# Rattus norvegicus Cnrip1 – CB1 cannabinoid receptor-interacting protein 1 [Q5M7A7]

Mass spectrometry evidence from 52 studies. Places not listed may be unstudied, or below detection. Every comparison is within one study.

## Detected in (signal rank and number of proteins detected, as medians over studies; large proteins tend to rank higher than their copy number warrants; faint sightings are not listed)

* cerebral cortex — rank 120 of 3900 (1 study)
* frontal cortex — rank 380 of 5800 (2 studies, 270 to 490)
* cerebellum molecular layer — rank 360 of 5100 (1 study)
* medial amygdala — rank 370 of 4500 (1 study)
* neocortex — rank 400 of 3300 (1 study)
* nucleus accumbens — rank 550 of 5900 (2 studies, 230 to 870)
* hippocampus — rank 490 of 3800 (10 studies, middle half 290 to 950)
* brain — rank 470 of 3200 (9 studies, middle half 400 to 570)
* cerebellar white matter — rank 640 of 4900 (1 study)
* cortical neurons — rank 570 of 3300 (2 studies, 460 to 680)
* retina — rank 270 of 690 (1 study)
* visual cortex — rank 480 of 1900 (1 study)
* spinal cord — rank 990 of 5500 (4 studies, 600 to 2200)
* kidney tubules — rank 1200 of 5900 (1 study)
* INS-1E cells — rank 1600 of 10000 (1 study)
* trigeminal ganglion — rank 1200 of 4800 (1 study)
* glomerulus — rank 1300 of 6200 (1 study)
* spinal dorsal horn — rank 700 of 1700 (1 study)
* skeletal muscle — rank 780 of 1700 (1 study)
* medial prefrontal cortex — rank 1300 of 4500 (1 study)
* cultured neuronal cells — rank 1700 of 6300 (1 study)
* lateral septum — rank 1300 of 3800 (1 study)
* atrial cardiomyocytes — rank 1500 of 4400 (1 study)
* heart left ventricle — rank 1600 of 3900 (1 study)
* PC12 cells — rank 1400 of 2900 (2 studies, 820 to 1900)
* neurointermediate lobe of pituitary — rank 2400 of 7400 (2 studies, 1900 to 3000)
* kidney — rank 2200 of 5400 (2 studies, 1500 to 2900)
* lung — rank 2900 of 6400 (2 studies, 1600 to 4100)
* right atrium — rank 3700 of 5700 (1 study)
* left atrium — rank 3600 of 5600 (1 study)
* left ventricle — rank 3700 of 5400 (1 study)
* right ventricle — rank 3700 of 5300 (1 study)

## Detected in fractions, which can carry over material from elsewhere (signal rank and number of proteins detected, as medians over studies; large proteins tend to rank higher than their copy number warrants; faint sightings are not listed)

* frontal cortex, synaptosomes — rank 560 of 6700 (1 study)
* hippocampus, synaptoneurosomes — rank 450 of 3800 (1 study)
* prefrontal cortex, cytosol — rank 300 of 1200 (2 studies)
* INS-1E cells, cytoplasm — rank 850 of 6800 (1 study)
* cultured neurons, membranes — rank 630 of 2300 (1 study)

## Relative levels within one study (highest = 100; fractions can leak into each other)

* brain 100, heart 73, skeletal muscle 35, testis 14, down to spleen 3
* fractions of INS-1E cells: cytoplasm 100, whole 37, nucleus 2, membranes 1

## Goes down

* angiotumoroid (tumor cells plus microvascular fragments) vs microvascular fragment spheroid — angiotumoroids of primary rat breast tumor cells co-cultured with adipose-derived microvascular fragments in low-attachment culture vs spheroids of rat adipose-derived microvascular fragments grown in low-attachment culture — 1.7× (n=4)

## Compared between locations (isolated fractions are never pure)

* cytoplasm vs total lysate — Rattus norvegicus INS-1E cells — 2.1× higher (n=3)
* membrane fraction vs total lysate — Rattus norvegicus INS-1E cells — 31× lower (n=3)
* nucleus vs total lysate — Rattus norvegicus INS-1E cells — 23× lower (n=3)
* liver vs brain — Rattus norvegicus — 11× lower (n=8, technical repeats)